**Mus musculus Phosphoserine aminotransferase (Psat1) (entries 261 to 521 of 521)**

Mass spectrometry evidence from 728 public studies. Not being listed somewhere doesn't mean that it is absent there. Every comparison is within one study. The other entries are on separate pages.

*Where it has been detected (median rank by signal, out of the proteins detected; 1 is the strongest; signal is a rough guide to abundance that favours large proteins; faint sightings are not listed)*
* peritoneal exudate cells | #1900 of 4700 (1 study)
* naive CD4+ T cells | #1700 of 3800 (3 studies, 1500 to 2400)
* B cells | #2300 of 6800 (2 studies, 2100 to 2600)
* small intestine | #2200 of 6000 (2 studies, 2000 to 2400)
* oocytes and preimplantation embryos | #1500 of 2600 (1 study)
* skeletal muscle | #2100 of 5200 (4 studies, 1700 to 3100)
* jejunum | #2100 of 5400 (3 studies, 1900 to 3100)
* kidney abscess (Mus musculus with Staphylococcus aureus) | #1400 of 2100 (1 study)
* colon | #2100 of 4800 (7 studies, 1400 to 3000)
* round spermatids | #2400 of 6100 (2 studies, 2300 to 2400)
* mini-oocytes | #2400 of 6000 (1 study)
* heart | #2200 of 4800 (5 studies, 1700 to 3100)
* alveolar macrophages | #2000 of 4000 (1 study)
* heart left ventricle | #2000 of 3900 (2 studies, 1100 to 2900)
* glomerulus | #2800 of 7200 (2 studies, 1200 to 4400)
* colon epithelial cells | #2600 of 6200 (2 studies, 200 to 5000)
* brown adipose tissue | #2600 of 6000 (5 studies, 1300 to 3900)
* mast cells | #2700 of 6600 (1 study)
* intestine | #2600 of 6000 (4 studies, 1500 to 4700)
* blood basophils | #2100 of 3700 (1 study)
* liver | #2700 of 6500 (18 studies, middle half 1300 to 3600)
* bone marrow-derived dendritic cells (Mus musculus with Murine coronavirus) | #1800 of 2600 (1 study)
* peritoneal macrophages | #3000 of 6800 (1 study)
* intestinal epithelial cells | #3100 of 7300 (1 study)
* quadriceps muscle | #2400 of 4000 (1 study)
* small intestine epithelium | #2500 of 4200 (2 studies, 2200 to 2700)
* nucleus pulposus | #2500 of 4300 (1 study)
* marginal zone B cells | #2800 of 4900 (1 study)
* splenic marginal zone B cells | #2800 of 4900 (1 study)
* soleus muscle | #2700 of 4800 (3 studies, 2300 to 3200)
* late 2-cell embryo | #2900 of 5200 (2 studies, 2800 to 3000)
* glomeruli | #4000 of 9700 (1 study)
* splenic red pulp macrophages | #3400 of 6400 (1 study)
* ileum | #3400 of 6100 (1 study)
* thoracic aorta | #4400 of 7900 (1 study)
* left atrium | #3800 of 5500 (1 study)
* kidney glomerulus | #6000 of 8800 (1 study)

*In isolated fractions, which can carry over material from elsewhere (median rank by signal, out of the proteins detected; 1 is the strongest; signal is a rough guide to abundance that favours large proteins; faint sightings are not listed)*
* hepatic stellate cells, cytosol | #54 of 3100 (1 study)
* mesothelial cells, cytosol | #83 of 4200 (1 study)
* MIN6 cells, culture medium | #43 of 1100 (1 study)
* embryonic fibroblasts, cytoplasm | #84 of 2000 (1 study)
* embryonic fibroblasts, culture medium | #94 of 2300 (2 studies, 46 to 140)
* SCLC cells, extracellular vesicles | #99 of 2300 (1 study)
* bone marrow c-Kit+ cells, culture medium | #69 of 1000 (1 study)
* small intestinal epithelial cells, cytosol | #170 of 4900 (1 study)
* C2C12 cells, cytoplasm | #210 of 6900 (1 study)
* RAW264.7 cells, culture medium | #67 of 680 (1 study)
* 9091 pancreatic cancer cells, culture medium | #140 of 2700 (1 study)
* cancer-associated fibroblasts, culture medium | #170 of 3400 (1 study)
* Melan-a cells, culture medium | #89 of 850 (1 study)
* Tm1 cells, culture medium | #94 of 940 (1 study)
* embryonic stem cells, cytosol | #180 of 3300 (1 study)
* stem cells, chromatin | #210 of 4300 (1 study)
* cortical cultures, culture medium (Mus musculus with Human alphaherpesvirus 1) | #160 of 2600 (1 study)
* MH-S cells, extracellular vesicles | #220 of 4300 (1 study)
* cortical cultures, culture medium | #170 of 2500 (1 study)
* pancreatic cancer cells, culture medium | #200 of 2800 (1 study)
* gonadal white adipocytes, culture medium | #320 of 6900 (1 study)
* bone marrow, cytoplasm | #350 of 7300 (1 study)
* astrocytes, culture medium | #260 of 3400 (1 study)
* Melan-A cells, extracellular vesicles | #140 of 830 (1 study)
* T-cell blasts, T-cell immunological synaptosomes | #290 of 3300 (1 study)
* hippocampus, cytosol | #440 of 7800 (1 study)
* striatum, synaptosomes | #440 of 7800 (1 study)
* Neuro-2a cells, soluble fraction | #180 of 1300 (1 study)
* 4T1 cells, extracellular vesicles | #170 of 1100 (1 study)
* pancreatic cancer cell lines, culture medium | #130 of 650 (1 study)
* cerebral cortex, cytosol | #490 of 8200 (1 study)
* C2C12 cells, extracellular vesicles | #130 of 540 (1 study)
* brain, synaptic vesicles | #340 of 3100 (1 study)
* 8661 pancreatic cancer cells, culture medium | #310 of 2600 (1 study)
* frontal cortex, synaptosomes | #350 of 3000 (1 study)
* E0771 LM2 cells, plasma membrane | #380 of 3300 (1 study)
* primary myoblasts, cytoplasm | #410 of 3800 (1 study)
* retina outer nuclear layer, outer nuclear layer | #380 of 3200 (1 study)
* cortical neurons, axons | #230 of 1100 (1 study)
* bone marrow-derived macrophages, culture medium | #240 of 1200 (1 study)
* cultured cancer cell lines, extracellular vesicles | #270 of 1400 (1 study)
* hippocampus, soluble fraction | #280 of 1500 (1 study)
* spinal cord, insoluble fraction | #460 of 3800 (1 study)
* MC38 cells, culture medium | #310 of 1800 (1 study)
* skeletal muscle, cytosol | #290 of 1500 (1 study)
* dermal microvascular endothelial cells, extracellular vesicles | #460 of 3300 (1 study)
* cytotoxic T cells, culture medium | #260 of 1000 (1 study)
* embryonic stem cells, acid-extracted histones | #290 of 1200 (1 study)
* brain endothelial cells, culture medium | #380 of 2000 (1 study)
* iKras PDAC cells, OOPS organic phase | #440 of 2600 (1 study)
* brain, extracellular vesicles | #410 of 2100 (3 studies, 210 to 1100)
* embryonic fibroblasts, membranes | #550 of 3700 (1 study)
* reprogrammed hepatocytes, culture medium | #370 of 1700 (1 study)
* brain, synaptoneurosomes | #600 of 4300 (1 study)
* C2C12 myotubes, culture medium | #320 of 1200 (1 study)
* cerebral cortex, synaptosomes | #750 of 6400 (2 studies, 700 to 800)
* brain and spinal cord, myelin | #630 of 4400 (1 study)
* cerebellar neurons, axons | #320 of 1100 (1 study)
* cortical neurons, membranes | #420 of 1900 (1 study)
* synaptosomes | #470 of 2300 (2 studies, 430 to 510)
* epiblast stem cells, chromatin | #650 of 4000 (1 study)
* primary hepatocytes, culture medium | #550 of 2900 (1 study)
* mesothelial cells, membranes | #840 of 6000 (1 study)
* hepatic stellate cells, membranes | #700 of 3900 (1 study)
* brain, membranes | #690 of 3700 (4 studies, 250 to 750)
* inferior colliculus, synaptosome-enriched P2 fraction | #790 of 4700 (1 study)
* hippocampus, P2 membrane fraction | #620 of 2900 (1 study)
* pancreas, soluble fraction | #760 of 4000 (1 study)
* T-cell blasts, exosomes | #690 of 3100 (1 study)
* embryonic stem cells, chromatin | #1100 of 7900 (1 study)
* cortical neuron neurites, neurites | #870 of 4500 (1 study)
* hippocampus, synaptosomes | #910 of 4900 (4 studies, 840 to 990)
* cerebral cortex, synaptoneurosomes | #1000 of 5500 (2 studies, 610 to 1500)
* brain, mitochondria | #750 of 2700 (2 studies, 610 to 890)
* striatum synaptosomes, synaptosomes | #730 of 2500 (1 study)
* embryonic stem cells, nucleus | #1100 of 5400 (2 studies, 430 to 1800)
* bone marrow neutrophils, neutrophil extracellular traps | #1100 of 4600 (1 study)
* retina photoreceptor segments, photoreceptor segments | #890 of 3000 (1 study)
* brain microvessels, microvascular fragments | #1600 of 9100 (1 study)
* brain endothelial cells, extracellular vesicles | #1200 of 4900 (1 study)
* early differentiated embryonic stem cells, chromatin | #1200 of 4200 (1 study)
* bone marrow, membranes | #1700 of 8500 (1 study)
* retina, membranes | #1200 of 4200 (1 study)
* cortical neuron soma, soma | #1400 of 5800 (1 study)
* small intestinal epithelial cells, membranes | #1500 of 6400 (1 study)
* pluripotent stem cells, chromatin | #1600 of 5600 (1 study)

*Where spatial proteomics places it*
* cytosol | kidney, E14TG2a cells, RAW264.7 cells

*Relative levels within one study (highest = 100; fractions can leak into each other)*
* blastocyst 100, morula 54, 8-cell embryo 5
* brain 100, kidney 29, liver 18
* thymus 100, spleen 29, lung 13
* blastocyst 100, morula 80, 8-cell embryo 42, 4-cell embryo 16, down to late 2-cell embryo 7
* BV-2 cells 100, cultured microglia 81, microglia 23
* brain 100, kidney 27, liver 22
* gonadal adipose tissue 100, brain 72, subcutaneous white adipose tissue 49, bone marrow 39, down to liver 5
* dorsal spinal cord 100, paw skin 48, sciatic nerve 40, dorsal root ganglion 32
* fractions of neural stem cells: cytosol 100, whole 46, nucleus 4
* fractions of 4T1 cells: large extracellular vesicles 100, small extracellular vesicles 92, motile vesicles 56, blebbisomes 48, down to 2800 g pellet 46

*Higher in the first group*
* low-quality vs standard-quality feeder layer, medium at 6 h [conditioned medium of lethally irradiated mouse 3T3-J2 fibroblast feeder cells]: 2.6-fold (n=3)
* low-quality vs standard-quality feeder layer, medium at 16 h [conditioned medium of lethally irradiated mouse 3T3-J2 fibroblast feeder cells]: 2.1-fold (n=3)
* 4-cell embryo vs late 2-cell embryo [mouse oocytes and preimplantation embryos]: 2.3-fold (n=3)
* 8-cell embryo vs 4-cell embryo [mouse oocytes and preimplantation embryos]: 2.7-fold (n=3)
* LPS + IL-4 stimulation vs naive [primary B cells from mouse lymph nodes, activated in culture]: 7.6-fold (n=3)
* MYCi361 vs untreated, both activated [primary B cells from mouse lymph nodes]: 2-fold (n=3)
* activated vs naive [primary B cells from mouse lymph nodes]: 4-fold (n=3)
* LPS and IL-4 (24 h) vs naive [CD19+ B cells sorted from lymph nodes of adult C57BL/6 mice]: 5.3-fold (n=3)
* TLR9 ligand added vs none, in wild-type B cells stimulated with anti-IgM and anti-CD40 [splenic CD23+ B cells from mice, purified and stimulated in vitro]: 3.1-fold (n=4)
* TLR9 ligand added vs none, in Rock1 knockout B cells stimulated with anti-IgM and anti-CD40 [splenic CD23+ B cells from mice, purified and stimulated in vitro]: 3.4-fold (n=4)
* anti-CD40 (40 h) vs naive [B cells purified from lymph nodes of adult C57BL/6 mice]: 3.7-fold (n=3)
* anti-CD40 + IL-4 (40 h) vs naive [B cells purified from lymph nodes of adult C57BL/6 mice]: 6.7-fold (n=3)
* anti-IgM (40 h) vs naive [B cells purified from lymph nodes of adult C57BL/6 mice]: 6.7-fold (n=3)
* anti-IgM + anti-CD40 (40 h) vs naive [B cells purified from lymph nodes of adult C57BL/6 mice]: 10-fold (n=3); this study has 2 more such comparisons
* blastocyst vs full-grown oocyte [blastocysts from C57BL/6J female x PWK/PhJ male mice, cultured in vitro from 8-cell embryos vs full-grown oocytes of C57BL/6J female mice]: quantified only in Blastocyst (n=2)
* Candida albicans infection (5 days) vs PBS injection [flow-sorted bone marrow neutrophils of adult mice]: 2-fold (n=3)
* high-fat diet vs normal chow diet [interscapular brown adipose tissue of mice]: 1.7-fold (n=4)
* Emc3 knockout vs floxed control [brown adipose tissue of mice]: 2.5-fold (n=3)
* 24 h anti-CD3/CD28 activation vs resting, wild type [naive CD4 T cells sorted from lymph nodes of mice]: 50-fold (n=3)
* CD3/CD28 stimulation for 48 h vs not stimulated, Foxk1 knockout [CD8+ T cells from wild-type mice]: 5.6-fold (n=4)
* day 3 vs day 0 of reprogramming, CYLD-deficient [mouse embryonic fibroblasts and early iPSC colonies during reprogramming with Yamanaka factors]: 2.5-fold (n=3)
* 72 h of epiblast-like cell induction vs untreated [mouse embryonic stem cells (E14TG2a) differentiated towards epiblast-like cells]: 2.2-fold (n=4)
* serum/LIF steady state vs 2iL ground state [mouse E14Tg2a embryonic stem cells]: 2.5-fold (n=3)
* 2iL to serum/LIF for 7 days vs 2iL [mouse E14Tg2a embryonic stem cells]: 1.9-fold (n=3)
* hypoxia (2% O2, 7 days) vs normoxia (20% O2) [mouse E14 embryonic stem cells cultured without feeders]: 1.7-fold (n=2)
* Ctu1 knockout vs control, both with 50 nM rapamycin [mouse EPP2 pancreatic cancer cells with doxycycline-induced Cas9]: 1.6-fold (n=5)
* Elp3 knockout vs control, both with 50 nM rapamycin [mouse EPP2 pancreatic cancer cells with doxycycline-induced Cas9]: 1.6-fold (n=5)
* muscle-specific Taz knockout vs wild type, both on high-fat control diet [gastrocnemius muscle of adult male mice]: 11-fold (n=5)
* muscle-specific Taz knockout vs wild type, both on high-fat diet with fish oil [gastrocnemius muscle of adult male mice]: 11-fold (n=4)
* COX10 knockout vs wild type [gastrocnemius muscle of adult male mice]: quantified only in COX10 knockout (n=3)
* 96 h vs 0 h [mouse embryonic stem cell-derived gastruloids]: 2.1-fold (n=3)
* 120 h vs 0 h [mouse embryonic stem cell-derived gastruloids]: 2.5-fold (n=3)
* heterozygous Chchd10 mutant knock-in vs wild type [heart tissue of mice]: 1.7-fold (n=4)
* cardiac-specific Cox10 knockout vs wild type [heart of young mice]: 2.7-fold (n=5)
* Barth syndrome model vs wild type, both given solvent [heart tissue of mice]: quantified only in Barth model (n=3)
* Rbm20 P635L knock-in vs wild type [NP-40 soluble fraction of left ventricles of 14-17 week old mice]: 1.5-fold (n=6)
* Rbm20 R636Q knock-in vs wild type [NP-40 soluble fraction of left ventricles of 14-17 week old mice]: 1.5-fold (n=6)
* cardiomyocyte Rhot1/2 knockout vs control, at 4 weeks of age [left ventricular heart tissue of mice with cardiomyocyte-selective Rhot1/2 deletion or controls]: 1.4-fold (n=6)
* hypoxia (10% O2) 24 h vs normoxia [mouse HL-1 cardiomyocyte cells]: 1.6-fold (n=3)
* Stard7 intestinal epithelial knockout vs Stard7 floxed control, in Apc+/Min mice [intestinal crypts from 100-day-old Apc+/Min mice]: 3.5-fold (n=5)
* 30% caloric restriction vs ad libitum feeding, both with vehicle [kidney of adult male C57Bl6 mice]: 2.1-fold (n=5)
* ischemia-reperfusion injury vs sham, both on control diet [kidney of male mice]: 2.7-fold (n=3)
* ischemia-reperfusion injury vs sham, both on methionine-deprived diet [kidney of male mice]: 1.8-fold (n=3)
* anti-THSD7A IgG vs control IgG, in wild-type mice [isolated glomeruli of mice]: 1.9-fold (n=7)
* Slc33a1 knockout with empty vector vs Slc33a1 cDNA add-back [Slc33a1 knockout KPK mouse lung cancer cells]: 1.4-fold (n=3)
* postnatal day 1 vs embryonic day 15.5, wild type [whole lenses of postnatal day 1 C57BL/6J mice vs whole lenses of embryonic day 15.5 C57BL/6J mice]: 1.4-fold (n=3)
* CDAHFD vs regular chow [liver of mice]: 6.8-fold (n=6)
* CCl4 vs olive oil control [liver of male C57BL/6 mice]: 3.3-fold (n=3)
* MYC-driven hepatocellular carcinoma (MYC on) vs normal liver (MYC off) [liver of LAP-tTA/tetO-MYC mice]: 8.8-fold (n=9)
* hepatocyte Tsc1 knockout with RagA GTP vs wild type [livers of adult female mice after 24 h fasting]: 5.4-fold (n=4)
* liver-specific Lonp1 knockout vs wild type [liver of mice]: 19-fold (n=3)
* Ndufs4 knockout vs non-targeting control [allograft tumors of mouse melanoma cells grown in C57BL/6 mice]: 1.6-fold (n=4)
* APP NL-G-F knock-in vs wild type, 6 months old [CD11b-positive microglia isolated from cerebrum of mice]: 3.6-fold (n=3)
* APP NL-G-F knock-in vs wild type, 12 months old [CD11b-positive microglia isolated from cerebrum of mice]: 3.4-fold (n=3)
* morula vs 8-cell embryo [mouse oocytes and preimplantation embryos]: 1.8-fold (n=3)
* 24 h activation with anti-CD3/CD28 vs resting, young mice [naive CD4+ T cells purified from spleens of mice]: 6.1-fold (n=3)
* day 3 vs day 1 after plating, Erk1 R84H [NIH3T3 mouse fibroblast stable clones expressing human Erk1]: 1.6-fold (n=3)
* beta-cell Vps41 knockout vs floxed control [pancreatic islets of female mice]: 2.6-fold (n=3)
* treated vs untreated [proximal colon of mice]: 2.3-fold (n=8)
* Mfn2 knockout vs control, at 8 weeks [YFP-high sorted Purkinje neurons of mice]: 1.9-fold (n=3)
* round spermatids vs late diplotene spermatocytes [sorted male germ cells from mouse testis]: 3.2-fold (n=3)
* CAG-TFAM overexpression vs control [skeletal muscle of C57BL/6N mice]: 2.9-fold (n=4)
* imiquimod with vehicle gel vs vehicle gel only [back skin of adult mice]: 1.9-fold (n=6)
* activated (CD11a-positive) vs control (CD11a-negative) CD4+ T cells, in wild-type mice [flow-sorted splenic CD4+ T cells from Plasmodium chabaudi-infected mice at day 6 of infection]: 4-fold (n=3)
* activated (CD11a-positive) vs control (CD11a-negative) CD4+ T cells, in P2rx7 knockout mice [flow-sorted splenic CD4+ T cells from Plasmodium chabaudi-infected mice at day 6 of infection]: 6.1-fold (n=3)
* corneal abrasion (18 h) vs basal, in Pax6+/+ mice [tears of adult female mice]: 2.3-fold (n=5)
* corneal abrasion (18 h) vs basal, in Pax6+/+ mice [tears of adult male mice]: 1.9-fold (n=5)
* Pax6+/- mutant vs Pax6+/+ control, basal tears [tears of adult female mice]: 1.6-fold (n=5)
* NHWD870 (4 mg/kg, 3 weeks) vs untreated [testis of six-week-old male C57 mice]: 1.3-fold (n=3)

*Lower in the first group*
* trametinib plus nintedanib (3 days) vs untreated [secreted proteins in concentrated culture supernatant of mouse 9091 pancreatic cancer cells]: 1.9-fold (n=3)
* trametinib plus nintedanib (7 days) vs untreated [secreted proteins in concentrated culture supernatant of mouse 9091 pancreatic cancer cells]: 3.5-fold (n=3)
* Myc knockout vs control [splenic follicular B cells from mice, sorted and activated in culture with anti-IgM and IL-4 for 24 h]: 2.8-fold (n=3)
* rapamycin vs no rapamycin, both with anti-IgM + anti-CD40 + IL-4 [primary B cells from mouse lymph nodes, activated in culture]: 2.2-fold (n=3)
* mTOR inhibitor (2 days) vs normal E4.5 [single pre-implantation mouse embryos]: 2-fold (n=5)
* mTOR inhibitor (5 days) vs normal E4.5 [single pre-implantation mouse embryos]: 3.1-fold (n=4)
* L-carnitine vs none, both under mTOR inhibitor for 2 days [single pre-implantation mouse embryos]: 1.5-fold (n=5)
* Zbed6 knockout vs wild type [C2C12 mouse myoblast cells]: 1.9-fold
* CYLD-deficient vs wild-type, day 3 of reprogramming [mouse embryonic fibroblasts and early iPSC colonies during reprogramming with Yamanaka factors]: 2.7-fold (n=3)
* CYLD-deficient vs wild-type, day 4 of reprogramming [mouse embryonic fibroblasts and early iPSC colonies during reprogramming with Yamanaka factors]: 2.8-fold (n=3)
* mTOR inhibitor (24 h) vs untreated [mouse E14 embryonic stem cells]: 1.7-fold (n=3)
* mTOR inhibitor (48 h) vs untreated [mouse E14 embryonic stem cells]: 1.8-fold (n=3)
* 8 weeks high-fat diet vs 8 weeks regular chow [epididymal visceral white adipose tissue of mice]: 5.4-fold (n=5)
* 4 weeks high-fat diet then 4 weeks chow vs 8 weeks regular chow [epididymal visceral white adipose tissue of mice]: 4.4-fold (n=5)
* 48 h vs 0 h [mouse embryonic stem cell-derived gastruloids]: 1.8-fold (n=3)
* TGFB1 vs untreated, in wild-type hepatocytes [conditioned medium (secretome) of cultured wild-type mouse hepatocytes]: 1.8-fold (n=4)
* day 4 neutrophils vs day 0 progenitors, control cells [neutrophils differentiated from mouse Hoxb8 cells for 4 days vs mouse Hoxb8 cell-derived progenitors, before differentiation]: 3.7-fold (n=3)
* differentiated enterocyte-like state (Wnt inhibition with IWP-2) vs crypt-like state (Wnt stimulation with CHIR99021) [mini-gut organoids grown from mouse Lgr5+ intestinal stem cells in Matrigel]: 1.7-fold (n=3)
* differentiated (Wnt inhibition, IWP-2) vs crypt-like (Wnt stimulation, CHIR99021) [mini-gut organoids grown in Matrigel from mouse Lgr5+ intestinal stem cells]: 1.7-fold (n=3)
* unilateral ureteral obstruction vs sham operation [kidney of adult mice]: 1.8-fold (n=5)
* NPLC0393 vs no NPLC0393, both with CCl4 [liver of male C57BL/6 mice]: 2.1-fold (n=3)
* 4 weeks vs 1 week of age [liver of C57BL/6J mice]: 22-fold (n=10)
* pirfenidone vs vehicle in Nedd4-2 conditional knockout mice [lungs of adult mice with doxycycline-inducible Nedd4-2 deletion in lung epithelial cells and littermate controls]: 1.6-fold (n=8)
* 32 °C vs 37 °C, both in 350 mOsm/l medium [quiescent primary lung fibroblasts from mice, grown to confluence in culture]: 1.9-fold (n=2)
* cisplatin-treated alveolar lesions vs vehicle-treated central lesions [microdissected small cell lung cancer tumor areas from formalin-fixed lungs of RPF genetically engineered mice]: 5-fold (n=3)
* geriatric vs young [FACS-sorted muscle stem cells (satellite cells) from hindlimb muscle of mice]: 3.3-fold (n=5)
* E15.5 vs E14 [neocortex lysate of CD-1 mice]: 2.3-fold (n=3)
* P0 vs E17 [neocortex lysate of CD-1 mice]: 2.9-fold (n=3)
* E17 vs E15.5 [polysome fraction from neocortex of CD-1 mice]: 2-fold (n=3)
* cycloheximide vs control [mouse NIH/3T3 fibroblasts]: 2-fold (n=4)
* postnatal day 5 vs day 2 [oocytes isolated from mouse ovaries]: 1.9-fold (n=6)
* ERK inhibitor (24 h) vs DMSO [primary myoblasts isolated from mouse gastrocnemius muscle and expanded in culture]: 3-fold (n=3)
* repeated LPS stimulation (LPS-tolerant) vs untreated [serum-free culture medium (secretome) of mouse RAW264.7 macrophages]: 1.6-fold (n=4)
* 4 weeks vs 1 week of age [spleen of C57BL/6J mice]: 1.6-fold (n=10)

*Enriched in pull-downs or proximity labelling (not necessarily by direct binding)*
* EGFP-Fis1 pull-down vs EGFP-OMP25 pull-down [anti-GFP pull-downs from mouse fibroblasts expressing EGFP-tagged bait]: quantified only in Fis1 bait (n=3)
* APEX2-CCNF biotinylation with biotin-phenol vs without biotin-phenol [streptavidin pull-downs from mouse N2a cells stably expressing myc-APEX2-CCNF]: 30-fold (n=3)

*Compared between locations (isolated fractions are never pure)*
* MoVes vs large EVs [extracellular vesicles from mouse 4T1 breast cancer cells]: 2-fold lower (n=3)
* brain capillary fraction vs whole brain lysate [Mus musculus]: 5.1-fold lower (n=4)
* isolated brain endothelial cells vs full brain tissue [Mus musculus]: 4.7-fold lower (n=4)
* GFP-positive interneurons vs GFP-negative cells, both sham [Mus musculus]: 1.7-fold lower (n=6)
* cTECs vs mTECs [Mus musculus]: 2.4-fold higher (n=3)
* dorsal spinal cord vs dorsal root ganglia [Mus musculus]: 3.2-fold higher (n=6)
* BFP-positive vs reporter-negative cells [FACS-sorted cells from mouse embryonic stem cell-derived gastruloids]: 1.6-fold lower (n=3)
* RFP-positive vs reporter-negative cells [FACS-sorted cells from mouse embryonic stem cell-derived gastruloids]: 1.7-fold lower (n=3)
* kidney vs brain [Mus musculus]: 3.5-fold lower (n=2)
* kidney vs brain [Mus musculus]: 3.8-fold lower (n=2)
* liver vs brain [Mus musculus]: 5.6-fold lower (n=2)
* liver vs brain [Mus musculus]: 4.6-fold lower (n=2)
* nucleus vs whole cell input [mouse neural stem cells]: 12-fold lower (n=4)
* nucleus vs cytosol [mouse neural stem cells]: 26-fold lower (n=4)
* sorted mast cells vs total peritoneal exudate cells [Mus musculus]: 2.3-fold higher (n=6)
* pDC vs cDC1 [Mus musculus]: 1.7-fold lower (n=4)
* pDC vs cDC2 [Mus musculus]: 1.5-fold lower (n=4)
* outer nuclear layer vs photoreceptor segments, in control mice [Mus musculus]: 2.9-fold higher (n=6)
* exosomes vs parental cell lysate [Mus musculus T-cell blasts]: 2.2-fold lower (n=3)
* TIS vs parental cell lysate [Mus musculus T-cell blasts]: 2-fold lower (n=3)
* thymus vs spleen [Mus musculus]: 3-fold higher (n=3)

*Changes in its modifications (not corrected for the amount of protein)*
* Y346 phosphotyrosine (Q99K85): Fgfr2 lacking exon 18 vs full-length Fgfr2 [mouse NMuMG mammary epithelial cells stably expressing the indicated construct]: 1.6-fold lower (n=3)